## nifD, Nitrogenase molybdenum-iron protein alpha chain:Nitrogenase component I, alpha chain, Azotobacter vinelandii [[gene=nifD]]

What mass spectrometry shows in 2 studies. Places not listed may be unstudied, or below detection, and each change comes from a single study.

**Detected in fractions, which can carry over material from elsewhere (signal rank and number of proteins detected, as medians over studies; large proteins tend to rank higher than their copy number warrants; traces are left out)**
cultured cells, cytoplasm — #28 of 750 (1 study)
cultured cells, partially purified extract — #48 of 1300 (1 study)
cultured cells, outer membrane — #29 of 430 (1 study)